CAR 12:0;OH

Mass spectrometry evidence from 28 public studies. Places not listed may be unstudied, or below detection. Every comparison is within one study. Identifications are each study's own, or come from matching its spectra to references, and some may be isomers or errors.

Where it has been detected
blood plasma (Homo sapiens) | 4 studies
liver (Mus musculus) | 4 studies
blood plasma (Mus musculus) | 2 studies
blood serum (Mus musculus) | 2 studies
glioma neurospheres (Homo sapiens) | 1 study
blood (Homo sapiens) | 1 study
GSC 8-11 cells (Homo sapiens) | 1 study
skeletal muscle (Homo sapiens) | 1 study
muscle (Homo sapiens) | 1 study
melanoma xenograft tumor (Homo sapiens with Mus musculus) | 1 study
left ventricle (Homo sapiens) | 1 study
liver (Macaca fascicularis) | 1 study
hepatic portal vein serum (Macaca fascicularis) | 1 study
brain (Mus musculus) | 1 study
CD8 T cells (Mus musculus) | 1 study
soleus muscle (Mus musculus) | 1 study
quadriceps muscle (Mus musculus) | 1 study
bone marrow (Mus musculus) | 1 study
colon (Mus musculus) | 1 study
spleen (Mus musculus) | 1 study
lung (Mus musculus) | 1 study
skeletal muscle (tibialis anterior) (Mus musculus) | 1 study
skeletal muscle (upper arm) (Mus musculus) | 1 study
intestinal epithelial cells (Mus musculus) | 1 study
peripheral blood mononuclear cells (Mus musculus) | 1 study
spleen macrophages (Mus musculus) | 1 study
kidney (Mus musculus) | 1 study
intestine (Rattus norvegicus) | 1 study
heart (Rattus norvegicus) | 1 study

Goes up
LCT-MCT ketogenic diet vs control diet, in plasma of mice bearing A375 human melanoma xenografts: 1.6x (n=10)
LCT-MCT ketogenic diet vs control diet, in plasma of mice bearing WM3311 human melanoma xenografts: 1.5x (n=10)
LCT-MCT ketogenic diet vs control diet, in plasma of mice bearing WM47 human melanoma xenografts: 1.5x (n=7)
Dars2 knockout vs control, both Dars2 fl/fl mice given tamoxifen, in intestinal epithelial cells from the proximal small intestine of adult Dars2 fl/fl mice: 7.6x (n=8)
long-chain triglyceride ketogenic diet vs control diet, in WM3311 human melanoma xenograft tumors in mice: 1.9x (n=9)
LCT-MCT ketogenic diet vs control diet, in WM3311 human melanoma xenograft tumors in mice: 1.5x (n=9)
long-chain triglyceride ketogenic diet vs control diet, in WM47 human melanoma xenograft tumors in mice: 1.9x (n=7)
7 Gy irradiation vs not irradiated, both saline-infused, in spleen of mice: 1.8x (n=4)
8 Gy irradiation vs not irradiated, both saline-infused, in spleen of mice: 2x (n=4)

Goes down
caloric restriction vs no restriction, in blood plasma of LDLR-/- mice fed a high-fat high-sucrose diet: 2.4x (n=5)
ACADM knockdown (shACADM4) vs scrambled shRNA, in human GSC 8-11 glioblastoma stem-like cells: 2.2x (n=4, technical repeats)
ACADM shRNA knockdown vs scrambled shRNA, in human GSC 8-11 glioma stem cells: 2.1x (n=4, technical repeats)